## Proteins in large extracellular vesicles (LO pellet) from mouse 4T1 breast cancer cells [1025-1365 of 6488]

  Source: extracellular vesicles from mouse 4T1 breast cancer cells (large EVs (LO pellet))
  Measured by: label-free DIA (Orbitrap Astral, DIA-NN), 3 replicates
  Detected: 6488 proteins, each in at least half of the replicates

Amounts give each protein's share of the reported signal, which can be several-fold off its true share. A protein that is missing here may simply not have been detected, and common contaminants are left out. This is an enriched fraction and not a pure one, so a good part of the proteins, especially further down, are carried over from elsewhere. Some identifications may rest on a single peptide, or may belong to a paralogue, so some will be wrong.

Rank,Gene name,Protein name,Amount (%),Known location
1025,Coro1b,Coronin-1B,0.015,cytoplasm and cytoskeleton
1026,Cd81,CD81 antigen,0.015,cell membrane and basolateral cell membrane
1027,Thop1,Thimet oligopeptidase,0.015,cytoplasm
1028,Txndc5,Thioredoxin domain-containing protein 5,0.015,endoplasmic reticulum
1029,Ugp2,UTP--glucose-1-phosphate uridylyltransferase,0.015,cytoplasm
1030,Eif2a,Eukaryotic translation initiation factor 2A,0.015,
1031,Cops2,COP9 signalosome complex subunit 2,0.015,cytoplasm and nucleus
1032,Snrpg,Small nuclear ribonucleoprotein G,0.015,cytoplasm and cytosol
1033,Dnaja1,DnaJ homolog subfamily A member 1,0.015,membrane and cytoplasm
1034,Psmc6,26S proteasome regulatory subunit 10B,0.015,cytoplasm and nucleus
1035,Plcg2,"1-phosphatidylinositol 4,5-bisphosphate phosphodiesterase gamma-2",0.015,membrane raft
1036,Tnpo3,Transportin-3,0.015,nucleus and cytoplasm
1037,Mapk13,Mitogen-activated protein kinase 13,0.015,
1038,Pard6b,Partitioning defective 6 homolog beta,0.015,cytoplasm and cell membrane
1039,Flii,Protein flightless-1 homolog,0.015,nucleus and cytoplasm
1040,Hnrnpl,Heterogeneous nuclear ribonucleoprotein L,0.015,nucleus and nucleoplasm
1041,Asph,Aspartyl/asparaginyl beta-hydroxylase,0.015,endoplasmic reticulum and sarcoplasmic reticulum membrane
1042,Aifm1,"Apoptosis-inducing factor 1, mitochondrial",0.015,mitochondrion and cytoplasm
1043,F3,Tissue factor,0.015,membrane
1044,Cyc1,"Cytochrome c1, heme protein, mitochondrial",0.015,mitochondrion
1045,Cpne2,Copine-2,0.015,cytoplasm and nucleus
1046,Nampt,Nicotinamide phosphoribosyltransferase,0.015,nucleus and cytoplasm
1047,Csnk2a2,Casein kinase II subunit alpha',0.014,nucleus and cytoplasm
1048,Ephb2,Ephrin type-B receptor 2,0.014,cell membrane and cell projection
1049,Akr1a1,Aldo-keto reductase family 1 member A1,0.014,cytoplasm and cytosol
1050,Sec31a,Protein transport protein Sec31A,0.014,cytoplasm and cytoplasmic vesicle
1051,Colgalt1,Procollagen galactosyltransferase 1,0.014,endoplasmic reticulum
1052,Ilf2,Interleukin enhancer-binding factor 2,0.014,nucleus and nucleolus
1053,Aldh1b1,"Aldehyde dehydrogenase X, mitochondrial",0.014,mitochondrion
1054,Agps,"Alkyldihydroxyacetonephosphate synthase, peroxisomal",0.014,peroxisome
1055,Lamc2,Laminin subunit gamma-2,0.014,secreted and extracellular space
1056,Grhpr,Glyoxylate reductase/hydroxypyruvate reductase,0.014,
1057,Taf6,Transcription initiation factor TFIID subunit 6,0.014,nucleus
1058,Atad1,Outer mitochondrial transmembrane helix translocase,0.014,mitochondrion and peroxisome
1059,Hspa2,Heat shock-related 70 kDa protein 2,0.014,cytoplasm and cytoskeleton
1060,Ktn1,Kinectin,0.014,endoplasmic reticulum
1061,Hnrnpc,Heterogeneous nuclear ribonucleoproteins C1/C2,0.014,nucleus
1062,Alg5,Dolichyl-phosphate beta-glucosyltransferase,0.014,endoplasmic reticulum
1063,Chmp2a,Charged multivesicular body protein 2a,0.014,late endosome membrane and cytoplasm
1064,Nrp2,Neuropilin-2,0.014,membrane
1065,Prdx4,Peroxiredoxin-4,0.014,cytoplasm and endoplasmic reticulum
1066,Nup62,Nuclear pore glycoprotein p62,0.014,nucleus and nuclear pore complex
1067,Spcs2,Signal peptidase complex subunit 2,0.014,endoplasmic reticulum
1068,Npc2,NPC intracellular cholesterol transporter 2,0.014,secreted and endoplasmic reticulum
1069,Tubb2a,Tubulin beta-2A chain,0.014,cytoplasm and cytoskeleton
1070,Stxbp5,Syntaxin-binding protein 5,0.014,cytoplasm and cell membrane
1071,Slc25a12,"Electrogenic aspartate/glutamate antiporter SLC25A12, mitochondrial",0.014,mitochondrion
1072,Cbr2,Carbonyl reductase [NADPH] 2,0.014,mitochondrion
1073,Rad23b,UV excision repair protein RAD23 homolog B,0.014,nucleus and cytoplasm
1074,Aldoc,Fructose-bisphosphate aldolase C,0.014,
1075,Sod1,Superoxide dismutase [Cu-Zn],0.014,cytoplasm and nucleus
1076,Sigirr,Single Ig IL-1-related receptor,0.014,membrane
1077,Abracl,Costars family protein ABRACL,0.014,
1078,Anln,Anillin,0.014,nucleus and cytoplasm
1079,Adam10,Disintegrin and metalloproteinase domain-containing protein 10,0.014,cell membrane and Golgi
1080,Cab39,Calcium-binding protein 39,0.014,cytoplasm
1081,Dlg1,Disks large homolog 1,0.014,cell membrane and basolateral cell membrane
1082,Uba6,Ubiquitin-like modifier-activating enzyme 6,0.014,
1083,Tmem176b,Transmembrane protein 176B,0.014,nucleus
1084,Nudt5,ADP-sugar pyrophosphatase,0.014,nucleus
1085,Api5,Apoptosis inhibitor 5,0.014,nucleus and cytoplasm
1086,Copb2,Coatomer subunit beta',0.014,cytoplasm and cytosol
1087,Acads,"Short-chain specific acyl-CoA dehydrogenase, mitochondrial",0.014,mitochondrion
1088,Bri3bp,BRI3-binding protein,0.014,mitochondrion
1089,Ndufs1,"NADH-ubiquinone oxidoreductase 75 kDa subunit, mitochondrial",0.014,mitochondrion
1090,Naxe,NAD(P)H-hydrate epimerase,0.014,mitochondrion and secreted
1091,Ago2,Protein argonaute-2,0.014,cytoplasm and p-body
1092,Comt,Catechol O-methyltransferase,0.014,cytoplasm and cell membrane
1093,Fen1,Flap endonuclease 1,0.014,nucleus and nucleolus
1094,Ndrg3,Protein NDRG3,0.014,
1095,Atp11a,Phospholipid-transporting ATPase IH,0.014,cell membrane and early endosome
1096,Sub1,Activated RNA polymerase II transcriptional coactivator p15,0.014,nucleus
1097,Lrp1,Prolow-density lipoprotein receptor-related protein 1,0.014,cell membrane and membrane
1098,Serinc2,Serine incorporator 2,0.014,cell membrane
1099,Slc38a2,Sodium-coupled neutral amino acid symporter 2,0.014,cell membrane
1100,Arhgef2,Rho guanine nucleotide exchange factor 2,0.014,cytoplasm and cytoskeleton
1101,Itga2b,Integrin alpha-IIb,0.014,membrane
1102,Bag2,BAG family molecular chaperone regulator 2,0.013,
1103,Stoml2,"Stomatin-like protein 2, mitochondrial",0.013,cell membrane and mitochondrion
1104,Ugdh,UDP-glucose 6-dehydrogenase,0.013,
1105,Sephs1,"Selenide, water dikinase 1",0.013,cell membrane and nucleus
1106,Tmem87a,Transmembrane protein 87A,0.013,cell membrane and Golgi
1107,Cd9,CD9 antigen,0.013,cell membrane and membrane
1108,Tes,Testin,0.013,cytoplasm and cell junction
1109,Taldo1,Transaldolase,0.013,nucleus and cytoplasm
1110,Uqcrb,Cytochrome b-c1 complex subunit 7,0.013,mitochondrion
1111,Pla2g4a,Cytosolic phospholipase A2,0.013,cytoplasm and Golgi
1112,Rigi,Antiviral innate immune response receptor RIG-I,0.013,cytoplasm and cell projection
1113,Rab5b,Ras-related protein Rab-5B,0.013,cell membrane and early endosome membrane
1114,Bzw1,eIF5-mimic protein 2,0.013,
1115,H2ax,Histone H2AX,0.013,nucleus and chromosome
1116,Glod4,Glyoxalase domain-containing protein 4,0.013,mitochondrion
1117,Rab27a,Ras-related protein Rab-27A,0.013,membrane and melanosome
1118,Alad,Delta-aminolevulinic acid dehydratase,0.013,cytoplasm and cytosol
1119,Add1,Alpha-adducin,0.013,cytoplasm and cytoskeleton
1120,Uqcr10,Cytochrome b-c1 complex subunit 9,0.013,mitochondrion
1121,Rer1,Protein RER1,0.013,Golgi
1122,Ilf3,Interleukin enhancer-binding factor 3,0.013,nucleus and nucleolus
1123,Rangap1,Ran GTPase-activating protein 1,0.013,cytoplasm and nucleus
1124,Purb,Transcriptional regulator protein Pur-beta,0.013,nucleus
1125,Cdk1,Cyclin-dependent kinase 1,0.013,nucleus and cytoplasm
1126,Iap,IgE-binding protein,0.013,
1127,Bag6,Large proline-rich protein BAG6,0.013,cytoplasm and cytosol
1128,Gar1,H/ACA ribonucleoprotein complex subunit 1,0.013,nucleus and nucleolus
1129,Slc39a14,Metal cation symporter ZIP14,0.013,cell membrane and apical cell membrane
1130,Ssr3,Translocon-associated protein subunit gamma,0.013,endoplasmic reticulum
1131,Macroh2a1,Core histone macro-H2A.1,0.013,nucleus and chromosome
1132,Hadh,"Hydroxyacyl-coenzyme A dehydrogenase, mitochondrial",0.013,mitochondrion and nucleus
1133,P4ha1,Prolyl 4-hydroxylase subunit alpha-1,0.013,endoplasmic reticulum
1134,Marcks,Myristoylated alanine-rich C-kinase substrate,0.013,cell membrane and cytoplasm
1135,Rab34,Ras-related protein Rab-34,0.013,cytoplasm and Golgi
1136,Prss8,Prostasin,0.013,cell membrane and secreted
1137,Erp44,Endoplasmic reticulum resident protein 44,0.013,endoplasmic reticulum
1138,Ndufb3,NADH dehydrogenase [ubiquinone] 1 beta subcomplex subunit 3,0.013,mitochondrion
1139,Apool,MICOS complex subunit Mic27,0.013,mitochondrion
1140,Usp47,Ubiquitin carboxyl-terminal hydrolase 47,0.013,cytoplasm
1141,Ldhb,L-lactate dehydrogenase B chain,0.013,cytoplasm and mitochondrion
1142,Adam9,Disintegrin and metalloproteinase domain-containing protein 9,0.013,cell membrane
1143,Nceh1,Neutral cholesterol ester hydrolase 1,0.013,cell membrane and microsome
1144,Cep55,Centrosomal protein of 55 kDa,0.013,cytoplasm and cytoskeleton
1145,Eif1ax,"Eukaryotic translation initiation factor 1A, X-chromosomal",0.013,cytoplasm
1146,Adpgk,ADP-dependent glucokinase,0.013,secreted
1147,Sh3bgrl,Adapter Sh3bgrl,0.013,cytoplasm and cytosol
1148,Gga1,ADP-ribosylation factor-binding protein GGA1,0.013,Golgi and endosome membrane
1149,Ghitm,Growth hormone-inducible transmembrane protein,0.013,mitochondrion
1150,Erbb2,Receptor tyrosine-protein kinase erbB-2,0.013,cell membrane and cell projection
1151,Acadm,"Medium-chain specific acyl-CoA dehydrogenase, mitochondrial",0.013,mitochondrion
1152,Pigs,GPI-anchor transamidase component PIGS,0.012,endoplasmic reticulum
1153,Lta4h,Leukotriene A-4 hydrolase,0.012,cytoplasm
1154,Ndufs7,"NADH dehydrogenase [ubiquinone] iron-sulfur protein 7, mitochondrial",0.012,mitochondrion
1155,Carhsp1,Calcium-regulated heat stable protein 1,0.012,cytoplasm and p-body
1156,Hnrnpa3,Heterogeneous nuclear ribonucleoprotein A3,0.012,nucleus
1157,Ncln,BOS complex subunit NCLN,0.012,endoplasmic reticulum
1158,Map2k2,Dual specificity mitogen-activated protein kinase kinase 2,0.012,cytoplasm and membrane
1159,Itpr3,"Inositol 1,4,5-trisphosphate-gated calcium channel ITPR3",0.012,endoplasmic reticulum and cytoplasmic vesicle
1160,Rragc,Ras-related GTP-binding protein C,0.012,cytoplasm and nucleus
1161,Cyp20a1,Cytochrome P450 20A1,0.012,membrane
1162,Hnrnpm,Heterogeneous nuclear ribonucleoprotein M,0.012,nucleus
1163,Sec23ip,SEC23-interacting protein,0.012,cytoplasmic vesicle and copii-coated vesicle membrane
1164,Umps,Uridine 5'-monophosphate synthase,0.012,
1165,Apeh,Acylamino-acid-releasing enzyme,0.012,cytoplasm
1166,Cat,Catalase,0.012,peroxisome
1167,Antxr2,Anthrax toxin receptor 2,0.012,membrane
1168,Cdc42bpb,Serine/threonine-protein kinase MRCK beta,0.012,cytoplasm and cell membrane
1169,Prpf6,Pre-mRNA-processing factor 6,0.012,nucleus and nucleoplasm
1170,Gabarapl2,Gamma-aminobutyric acid receptor-associated protein-like 2,0.012,cytoplasmic vesicle and autophagosome
1171,Srp14,Signal recognition particle 14 kDa protein,0.012,cytoplasm
1172,Sdha,"Succinate dehydrogenase [ubiquinone] flavoprotein subunit, mitochondrial",0.012,mitochondrion
1173,Tm9sf2,Transmembrane 9 superfamily member 2,0.012,endosome membrane and Golgi
1174,Ogdh,2-oxoglutarate dehydrogenase complex component E1,0.012,mitochondrion and nucleus
1175,Rtn3,Reticulon-3,0.012,endoplasmic reticulum and Golgi
1176,Uso1,General vesicular transport factor p115,0.012,cytoplasm and cytosol
1177,Frk,Tyrosine-protein kinase FRK,0.012,cytoplasm and nucleus
1178,Wars1,"Tryptophan--tRNA ligase, cytoplasmic",0.012,cytoplasm
1179,Gspt1,Eukaryotic peptide chain release factor GTP-binding subunit ERF3A,0.012,
1180,Slc7a1,High affinity cationic amino acid transporter 1,0.012,cell membrane
1181,Cldn7,Claudin-7,0.012,cell membrane and basolateral cell membrane
1182,Wls,Protein wntless homolog,0.012,Golgi and cytoplasmic vesicle membrane
1183,Sqstm1,Sequestosome-1,0.012,cytoplasmic vesicle and autophagosome
1184,Acsl5,Long-chain-fatty-acid--CoA ligase 5,0.012,mitochondrion and endoplasmic reticulum
1185,Wasl,Actin nucleation-promoting factor WASL,0.012,cytoplasm and cytoskeleton
1186,Cycs,"Cytochrome c, somatic",0.012,mitochondrion
1187,Ppp6r3,Serine/threonine-protein phosphatase 6 regulatory subunit 3,0.012,cytoplasm and nucleus
1188,Tmem167a,Protein kish-A,0.012,Golgi
1189,Cit,Citron Rho-interacting kinase,0.012,cytoplasm
1190,Igsf3,Immunoglobulin superfamily member 3,0.012,membrane
1191,Memo1,Protein MEMO1,0.012,
1192,Pdlim7,PDZ and LIM domain protein 7,0.012,cytoplasm and cytoskeleton
1193,Mpdu1,Mannose-P-dolichol utilization defect 1 protein,0.012,membrane
1194,Prpsap1,Phosphoribosyl pyrophosphate synthase-associated protein 1,0.012,
1195,Tm4sf1,Transmembrane 4 L6 family member 1,0.012,membrane
1196,Myg1,MYG1 exonuclease,0.012,nucleus and nucleoplasm
1197,Eml2,Echinoderm microtubule-associated protein-like 2,0.012,cytoplasm and cytoskeleton
1198,Ap3b1,AP-3 complex subunit beta-1,0.012,cytoplasmic vesicle and clathrin-coated vesicle membrane
1199,Pacc1,Proton-activated chloride channel,0.012,cell membrane
1200,Rala,Ras-related protein Ral-A,0.012,cell membrane and cleavage furrow
1201,Ubr4,E3 ubiquitin-protein ligase UBR4,0.012,cytoplasm and cytoskeleton
1202,Pdhb,"Pyruvate dehydrogenase E1 component subunit beta, mitochondrial",0.012,mitochondrion
1203,Tjp1,Tight junction protein 1,0.012,cell membrane and cell junction
1204,Ndufs2,"NADH dehydrogenase [ubiquinone] iron-sulfur protein 2, mitochondrial",0.012,mitochondrion
1205,Cotl1,Coactosin-like protein,0.012,cytoplasm and cytoskeleton
1206,Xrn1,5'-3' exoribonuclease 1,0.012,cytoplasm
1207,Ifi35,Interferon-induced 35 kDa protein homolog,0.012,cytoplasm and nucleus
1208,Ankrd17,Ankyrin repeat domain-containing protein 17,0.012,cytoplasm and nucleus
1209,Serinc1,Serine incorporator 1,0.012,endoplasmic reticulum
1210,Prpf8,Pre-mRNA-processing-splicing factor 8,0.012,nucleus
1211,Ctbp2,C-terminal-binding protein 2,0.012,nucleus and synapse
1212,Mrpl12,Large ribosomal subunit protein bL12m,0.012,mitochondrion
1213,Trpm4,Transient receptor potential cation channel subfamily M member 4,0.012,cell membrane and endoplasmic reticulum
1214,Cpsf6,Cleavage and polyadenylation specificity factor subunit 6,0.012,nucleus and nucleoplasm
1215,Cnpy2,Protein canopy homolog 2,0.012,endoplasmic reticulum
1216,Tm9sf4,Transmembrane 9 superfamily member 4,0.012,membrane and Golgi
1217,Nsf,Vesicle-fusing ATPase,0.012,cytoplasm
1218,Stmn1,Stathmin,0.012,cytoplasm and cytoskeleton
1219,Plau,Urokinase-type plasminogen activator,0.012,secreted
1220,Ddah1,"N(G),N(G)-dimethylarginine dimethylaminohydrolase 1",0.012,
1221,Tial1,Nucleolysin TIAR,0.012,nucleus and cytoplasm
1222,Npm3,Nucleoplasmin-3,0.012,nucleus and nucleolus
1223,Praf2,PRA1 family protein 2,0.012,endosome membrane
1224,Col8a1,Collagen alpha-1(VIII) chain,0.012,secreted and extracellular space
1225,Ppp1cb,Serine/threonine-protein phosphatase PP1-beta catalytic subunit,0.012,cytoplasm and nucleus
1226,Psmb2,Proteasome subunit beta type-2,0.012,cytoplasm and nucleus
1227,Exoc4,Exocyst complex component 4,0.012,midbody and midbody ring
1228,Kdm1a,Lysine-specific histone demethylase 1A,0.011,nucleus and chromosome
1229,Vps13c,Intermembrane lipid transfer protein VPS13C,0.011,mitochondrion and lipid droplet
1230,Plch1,"1-phosphatidylinositol 4,5-bisphosphate phosphodiesterase eta-1",0.011,cytoplasm and membrane
1231,Dynll1,"Dynein light chain 1, cytoplasmic",0.011,cytoplasm and cytoskeleton
1232,Ewsr1,RNA-binding protein EWS,0.011,nucleus and cytoplasm
1233,Hacd3,Very-long-chain (3R)-3-hydroxyacyl-CoA dehydratase 3,0.011,endoplasmic reticulum
1234,Dnajc8,DnaJ homolog subfamily C member 8,0.011,nucleus
1235,Steap2,Metalloreductase STEAP2,0.011,cell membrane and endosome membrane
1236,Nomo1,BOS complex subunit NOMO1,0.011,endoplasmic reticulum
1237,Gm2a,Ganglioside GM2 activator,0.011,lysosome
1238,Psph,Phosphoserine phosphatase,0.011,cytoplasm and cytosol
1239,Drg2,Developmentally-regulated GTP-binding protein 2,0.011,nucleus and cytoplasm
1240,Abcc3,ATP-binding cassette sub-family C member 3,0.011,basolateral cell membrane and basal cell membrane
1241,Pck2,"Phosphoenolpyruvate carboxykinase [GTP], mitochondrial",0.011,mitochondrion
1242,Echs1,"Enoyl-CoA hydratase, mitochondrial",0.011,mitochondrion
1243,Sec23a,Protein transport protein Sec23A,0.011,cytoplasmic vesicle and copii-coated vesicle membrane
1244,Plxna1,Plexin-A1,0.011,cell membrane
1245,Chka,Choline kinase alpha,0.011,cytoplasm and cytosol
1246,Dpm1,Dolichol-phosphate mannosyltransferase subunit 1,0.011,endoplasmic reticulum
1247,Abcf1,ATP-binding cassette sub-family F member 1,0.011,cytoplasm and nucleus
1248,Vps29,Vacuolar protein sorting-associated protein 29,0.011,cytoplasm and membrane
1249,Pnp,Purine nucleoside phosphorylase,0.011,cytoplasm
1250,Fam234a,Protein FAM234A,0.011,membrane
1251,Rab25,Ras-related protein Rab-25,0.011,cell membrane and cell projection
1252,Acat2,"Acetyl-CoA acetyltransferase, cytosolic",0.011,cytoplasm and cytosol
1253,Cstb,Cystatin-B,0.011,cytoplasm
1254,Pfdn6,Prefoldin subunit 6,0.011,
1255,Cops5,COP9 signalosome complex subunit 5,0.011,cytoplasm and cytosol
1256,Gpd1l,Glycerol-3-phosphate dehydrogenase 1-like protein,0.011,cytoplasm
1257,Ccdc47,PAT complex subunit CCDC47,0.011,endoplasmic reticulum and rough endoplasmic reticulum membrane
1258,Tmpo,"Lamina-associated polypeptide 2, isoforms alpha/zeta",0.011,nucleus and chromosome
1259,Ocln,Occludin,0.011,cell membrane and cell junction
1260,Rock2,Rho-associated protein kinase 2,0.011,cytoplasm and cell membrane
1261,Zmpste24,CAAX prenyl protease 1 homolog,0.011,endoplasmic reticulum and nucleus
1262,Nucb1,Nucleobindin-1,0.011,Golgi and cytoplasm
1263,Dock7,Dedicator of cytokinesis protein 7,0.011,cell projection and axon
1264,Dynlrb1,Dynein light chain roadblock-type 1,0.011,cytoplasm and cytoskeleton
1265,Dctn3,Dynactin subunit 3,0.011,cytoplasm and cytoskeleton
1266,Diaph1,Protein diaphanous homolog 1,0.011,cell membrane and cell projection
1267,Ndufa10,"NADH dehydrogenase [ubiquinone] 1 alpha subcomplex subunit 10, mitochondrial",0.011,mitochondrion
1268,Spcs3,Signal peptidase complex subunit 3,0.011,endoplasmic reticulum
1269,Fam177a1,Protein FAM177A1,0.011,
1270,Igf1r,Insulin-like growth factor 1 receptor,0.011,cell membrane
1271,Pi4ka,Phosphatidylinositol 4-kinase alpha,0.011,cytoplasm and cell membrane
1272,Rpl19,Large ribosomal subunit protein eL19,0.011,cytoplasm
1273,Cmtm6,CKLF-like MARVEL transmembrane domain-containing protein 6,0.011,cell membrane and early endosome membrane
1274,Tmem176a,Transmembrane protein 176A,0.011,membrane
1275,Hnrnpf,Heterogeneous nuclear ribonucleoprotein F,0.011,nucleus and nucleoplasm
1276,Ndufb8,"NADH dehydrogenase [ubiquinone] 1 beta subcomplex subunit 8, mitochondrial",0.011,mitochondrion
1277,Pycr2,Pyrroline-5-carboxylate reductase 2,0.011,cytoplasm and mitochondrion
1278,Nln,"Neurolysin, mitochondrial",0.011,mitochondrion and cytoplasm
1279,Chmp3,Charged multivesicular body protein 3,0.011,cytoplasm and cytosol
1280,Bcap31,B-cell receptor-associated protein 31,0.011,endoplasmic reticulum
1281,Trmt1,tRNA (guanine(26)-N(2))-dimethyltransferase,0.011,mitochondrion and nucleus
1282,Scamp3,Secretory carrier-associated membrane protein 3,0.011,membrane
1283,Hmgb2,High mobility group protein B2,0.011,nucleus and chromosome
1284,Ahcyl1,S-adenosylhomocysteine hydrolase-like protein 1,0.011,endoplasmic reticulum and cytoplasm
1285,Igsf8,Immunoglobulin superfamily member 8,0.011,cell membrane
1286,Smc1a,Structural maintenance of chromosomes protein 1A,0.011,nucleus and chromosome
1287,Ddx1,ATP-dependent RNA helicase DDX1,0.011,nucleus and cytoplasm
1288,Atp6v1g1,V-type proton ATPase subunit G 1,0.011,apical cell membrane
1289,Csnk1g3,Casein kinase I isoform gamma-3,0.011,cytoplasm
1290,Ptpn11,Tyrosine-protein phosphatase non-receptor type 11,0.011,cytoplasm
1291,Srprb,Signal recognition particle receptor subunit beta,0.011,endoplasmic reticulum
1292,Fv4,Retrovirus-related Env polyprotein from Fv-4 locus,0.011,
1293,Gfus,GDP-L-fucose synthase,0.011,
1294,Eif3i,Eukaryotic translation initiation factor 3 subunit I,0.011,cytoplasm
1295,Efl1,Elongation factor-like GTPase 1,0.011,
1296,Prkaa1,5'-AMP-activated protein kinase catalytic subunit alpha-1,0.011,cytoplasm and nucleus
1297,Fhit,Bis(5'-adenosyl)-triphosphatase,0.011,cytoplasm and nucleus
1298,Dync1i2,Cytoplasmic dynein 1 intermediate chain 2,0.011,cytoplasm and cytoskeleton
1299,Arhgef7,Rho guanine nucleotide exchange factor 7,0.011,cell junction and focal adhesion
1300,Agpat3,1-acyl-sn-glycerol-3-phosphate acyltransferase gamma,0.011,endoplasmic reticulum and nucleus
1301,Psmd1,26S proteasome non-ATPase regulatory subunit 1,0.011,
1302,Cops3,COP9 signalosome complex subunit 3,0.011,cytoplasm and nucleus
1303,Eea1,Early endosome antigen 1,0.011,cytoplasm and early endosome membrane
1304,Top2b,DNA topoisomerase 2-beta,0.011,nucleus and nucleolus
1305,Usp5,Ubiquitin carboxyl-terminal hydrolase 5,0.011,cytoplasm and stress granule
1306,Dctn1,Dynactin subunit 1,0.011,cytoplasm and cytoskeleton
1307,Ssbp1,"Single-stranded DNA-binding protein, mitochondrial",0.011,mitochondrion
1308,Galnt2,Polypeptide N-acetylgalactosaminyltransferase 2,0.011,Golgi and secreted
1309,Sec63,Translocation protein SEC63 homolog,0.011,endoplasmic reticulum
1310,Eif3g,Eukaryotic translation initiation factor 3 subunit G,0.011,cytoplasm and nucleus
1311,Anxa9,Annexin A9,0.011,
1312,Padi2,Protein-arginine deiminase type-2,0.011,cytoplasm
1313,Plcd3,"1-phosphatidylinositol 4,5-bisphosphate phosphodiesterase delta-3",0.011,membrane and cytoplasm
1314,Cops8,COP9 signalosome complex subunit 8,0.011,cytoplasm and nucleus
1315,Nipsnap1,Protein NipSnap homolog 1,0.011,mitochondrion
1316,Snx5,Sorting nexin-5,0.011,endosome and early endosome
1317,Rab8b,Ras-related protein Rab-8B,0.011,cell membrane and cytoplasmic vesicle
1318,Efhd2,EF-hand domain-containing protein D2,0.011,membrane raft
1319,Lonp1,"Lon protease homolog, mitochondrial",0.011,mitochondrion
1320,Tomm34,Mitochondrial import receptor subunit TOM34,0.011,cytoplasm and mitochondrion
1321,Pdcd10,Programmed cell death protein 10,0.011,cytoplasm and Golgi
1322,Khsrp,Far upstream element-binding protein 2,0.011,nucleus and cytoplasm
1323,Dcps,m7GpppX diphosphatase,0.011,cytoplasm and nucleus
1324,Ctsb,Cathepsin B,0.011,lysosome and melanosome
1325,Sccpdh,Saccharopine dehydrogenase-like oxidoreductase,0.011,
1326,Wasf2,Actin-binding protein WASF2,0.011,cytoplasm and cytoskeleton
1327,Opa1,"Dynamin-like GTPase OPA1, mitochondrial",0.011,mitochondrion
1328,Slc39a10,Zinc transporter ZIP10,0.011,cell membrane and apical cell membrane
1329,Mtarc2,Mitochondrial amidoxime reducing component 2,0.011,mitochondrion and peroxisome
1330,Elp3,Elongator complex protein 3,0.011,cytoplasm and nucleus
1331,Dnmbp,Dynamin-binding protein,0.01,cytoplasm and Golgi
1332,Mcm2,DNA replication licensing factor MCM2,0.01,nucleus and chromosome
1333,Pank4,4'-phosphopantetheine phosphatase,0.01,cytoplasm
1334,Cdcp1,CUB domain-containing protein 1,0.01,cell membrane
1335,Ndufb4,NADH dehydrogenase [ubiquinone] 1 beta subcomplex subunit 4,0.01,mitochondrion
1336,Cpe,Carboxypeptidase E,0.01,cytoplasmic vesicle and secretory vesicle
1337,Znf207,BUB3-interacting and GLEBS motif-containing protein ZNF207,0.01,nucleus and chromosome
1338,Npepl1,Probable aminopeptidase NPEPL1,0.01,
1339,Nmi,N-myc-interactor,0.01,cytoplasm and nucleus
1340,Coasy,Bifunctional coenzyme A synthase,0.01,cytoplasm and mitochondrion
1341,Rpia,Ribose-5-phosphate isomerase,0.01,
1342,Srp54,Signal recognition particle subunit SRP54,0.01,nucleus and cytoplasm
1343,Vps4a,Vacuolar protein sorting-associated protein 4A,0.01,late endosome membrane and midbody
1344,Cndp2,Cytosolic non-specific dipeptidase,0.01,cytoplasm
1345,Gpx4,Phospholipid hydroperoxide glutathione peroxidase GPX4,0.01,mitochondrion and cytoplasm
1346,Stxbp2,Syntaxin-binding protein 2,0.01,
1347,Sdc4,Syndecan-4,0.01,membrane and secreted
1348,Chmp7,Charged multivesicular body protein 7,0.01,cytoplasm and nucleus
1349,Cops6,COP9 signalosome complex subunit 6,0.01,cytoplasm and nucleus
1350,Prkar2a,cAMP-dependent protein kinase type II-alpha regulatory subunit,0.01,cytoplasm and cell membrane
1351,Snrnp200,U5 small nuclear ribonucleoprotein 200 kDa helicase,0.01,nucleus
1352,Gmds,"GDP-mannose 4,6 dehydratase",0.01,
1353,Ndufb10,NADH dehydrogenase [ubiquinone] 1 beta subcomplex subunit 10,0.01,mitochondrion
1354,Ifngr1,Interferon gamma receptor 1,0.01,cell membrane
1355,Cul3,Cullin-3,0.01,nucleus and Golgi
1356,Gja1,Gap junction alpha-1 protein,0.01,cell membrane and cell junction
1357,Mlkl,Mixed lineage kinase domain-like protein,0.01,cytoplasm and cell membrane
1358,Cpne8,Copine-8,0.01,
1359,Kirrel1,Kin of IRRE-like protein 1,0.01,cell membrane
1360,Mcts1,Malignant T-cell-amplified sequence 1,0.01,cytoplasm
1361,Ap2a2,AP-2 complex subunit alpha-2,0.01,cell membrane and membrane
1362,Nrbp1,Nuclear receptor-binding protein,0.01,cytoplasm and cell cortex
1363,Vps25,Vacuolar protein-sorting-associated protein 25,0.01,cytoplasm and endosome membrane
1364,Cul4b,Cullin-4B,0.01,cytoplasm and nucleus
1365,Srp9,Signal recognition particle 9 kDa protein,0.01,cytoplasm